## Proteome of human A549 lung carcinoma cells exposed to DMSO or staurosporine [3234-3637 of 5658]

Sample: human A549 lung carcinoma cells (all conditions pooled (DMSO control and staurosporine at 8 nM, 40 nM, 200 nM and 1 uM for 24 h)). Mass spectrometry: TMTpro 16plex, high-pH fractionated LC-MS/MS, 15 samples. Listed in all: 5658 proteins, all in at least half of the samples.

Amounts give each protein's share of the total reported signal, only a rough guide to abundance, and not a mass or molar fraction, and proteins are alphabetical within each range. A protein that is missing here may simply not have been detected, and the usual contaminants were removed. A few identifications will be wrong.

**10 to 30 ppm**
- AARS2
- ABHD16A
- ABI2
- ABLIM1
- ABRACL
- ABT1
- ACTR8
- ACYP1
- ADD3
- AFAP1
- AKAP10
- AKT1S1
- ALDH1L2
- ALG1
- ANAPC16
- ANAPC5
- APOL2
- APPL1
- ARHGAP18
- ARHGEF10
- ARID1A
- ARID1B
- ARIH2
- ARMC1
- ARMCX3
- ARRB2
- AS3MT
- ASB9
- ASL
- ATG101
- ATP7B
- ATRN
- B4GALT4
- BCKDHA
- BCL9L
- BNIP1
- BOD1L1
- BRD7
- BRD8
- BRI3BP
- BST1
- C9orf78
- CAAP1
- CADM1
- CASP3
- CASP7
- CBLL1
- CCDC137
- CCDC25
- CCDC9
- CCNT1
- CDC42EP4
- CDK11B
- CDK4
- CDKN2AIPNL
- CDR2L
- CENPB
- CEP131
- CERS6
- CFAP298
- CGGBP1
- CHAF1A
- CHCHD1
- CHD9
- CHLSN
- CHM
- CHMP1B
- CIAO1
- CLCC1
- CLEC16A
- CMSS1
- COA7
- COL4A1/COL4A5
- COQ9
- CSK
- CSRP2
- CST3
- CWC22
- DAP3
- DAPK3
- DCAF7
- DCTN6
- DCXR
- DDRGK1
- DDX31
- DDX51
- DDX52
- DHODH
- DLG5
- DMAP1
- DNAJB6
- DNAJC5
- DNMBP
- DOCK1
- DPH5
- DUSP12
- DYNLT1
- EFEMP1
- EHMT2
- EIF4ENIF1
- EMC10
- ENDOD1
- ENOPH1
- EP300
- EPS15
- ERCC2
- EXOC2
- EXOC6
- EZH2
- FAM234A
- FHL3
- FILIP1
- FLNC
- FTSJ1
- GABPB1
- GAK
- GALNS
- GALNT10
- GALNT14
- GEMIN6
- GET4
- GGA1
- GLIPR2
- GMDS
- GNL1
- GNL2
- GNPNAT1
- GPAT3
- GRB10
- GTF2B
- GYS1
- H1-2
- HDAC6
- HDDC3
- HERC1
- HIP1R
- HIRIP3
- HLA-C
- HLA-H
- HMGN1
- HMGN4
- HSD17B8
- HSPA6/HSPA7
- HSPG2
- HTRA1
- HTRA2
- HYPK
- IAH1
- IGSF3
- INPP5K
- INTS3
- INTS4
- INTS5
- IRF2BP2
- IRF2BPL
- ISCU
- ISOC1
- ITCH
- ITGA11
- JPT1
- KAT8
- KIAA1671
- KIF14
- KIF1B
- KIF1C
- KIF2C
- KIFC1
- KRAS
- L3HYPDH
- LAMB2
- LANCL2
- LEO1
- LIMD1
- LOXL2
- LPGAT1
- LRRC41
- LRRC8C
- LRRC8D
- LRWD1
- LTN1
- LTV1
- LYPLAL1
- MAFK
- MAPK9/MAPK10
- MARCHF5
- MAVS
- MBOAT2
- MED17
- MED4
- MEF2D
- MFN2
- MGME1
- MICAL3
- MICU2
- MINK1
- MKLN1
- MLST8
- MMGT1
- MNAT1
- MOCS3
- MORF4L2
- MPG
- MPHOSPH6
- MPHOSPH8
- MRPL16
- MRPL34
- MRPL35
- MRPL54
- MRPL58
- MRPS11
- MRPS18B
- MRPS24
- MSTO1
- MTERF3
- MTIF3
- MTUS1
- MYADM
- MYEF2
- NAA35
- NACA
- NADK2
- NAF1
- NARS2
- NCBP2
- NCOA7
- NEDD1
- NEDD8
- NENF
- NEPRO
- NFIC
- NIPSNAP3A/NIPSNAP3B
- NME3
- NOM1
- NOP53
- NPC1
- NSMCE1
- NSMCE2
- NSMCE3
- NT5C3B
- NTAN1
- NTPCR
- NUB1
- NUCB2
- NUSAP1
- NVL
- OPTN
- OSTF1
- P3H3
- PAF1
- PALS1
- PAM16
- PARG
- PCCA
- PCCB
- PCF11
- PDCD4
- PDPR
- PEX14
- PHKB
- PHLDB2
- PIK3C3
- PIK3R1
- PIK3R4
- PINX1
- PITHD1
- PITPNM1
- PKP4
- PLXNA1
- PM20D2
- POLDIP3
- POLR2G
- POLR3B
- PPCS
- PPIL3
- PPP1R10
- PPP1R35
- PPP4R3A
- PRKD2
- PRRC2B
- PUM2
- PURB
- RAB23
- RAB3B
- RAB3D
- RAB4A
- RABGGTA
- RABL3
- RAI1
- RARS2
- RBBP5
- RBKS
- RBX1
- RGN
- RING1
- RINT1
- RMDN1
- RNASEH1
- RPL7L1
- RPP40
- RPS4Y2
- RRAGA/RRAGB
- RSF1
- RTN3
- RWDD1
- SAP130
- SAP30
- SBNO1
- SCML2
- SCO1
- SCO2
- SDC1
- SDCBP
- SDF2L1
- SEC24D
- SFRP1
- SFSWAP
- SH3BGRL3
- SH3BP4
- SHOC2
- SIGMAR1
- SLAIN2
- SLC25A4
- SLC29A1
- SLC30A1
- SLC38A10
- SLC67A1
- SLC7A11
- SMAD2
- SMN1
- SMYD2
- SNX4
- SPATA20
- SPRYD7
- SRA1
- SRSF11
- SSR1
- STAM
- STAMBPL1
- STK24
- STRN3
- STX18
- SUMO3
- SUPT4H1
- SUZ12
- SYPL1
- TARS2
- TATDN1
- TBC1D4
- TDP1
- TDRD3
- TEX264
- THEM6
- TMED1
- TMED3
- TMF1
- TMUB1
- TNFRSF10B
- TOM1L2
- TPBG
- TPMT
- TRADD
- TRAPPC8
- TRMT1L
- TRMT2A
- TRMT5
- TSC2
- TSPAN14
- TTF2
- UBA52
- UBE2A
- UBE4A
- UBE4B
- UBL4A
- UBR7
- UBXN7
- UEVLD
- UHRF1
- UIMC1
- UNC93B1
- UPF2
- USP19
- USP34
- VARS2
- VCPIP1
- VLDLR
- VPS11
- VPS41
- VRK2
- VTI1A
- WAPL
- WDFY1
- WDR13
- WDR46
- WDR59
- WIPF2
- ZC3H7A
- ZDHHC5
- ZFYVE16
- ZMAT2
- ZNF428
- ZNF598
- ZNF622
- ZNF706
- ZNG1B/ZNG1E/ZNG1C/…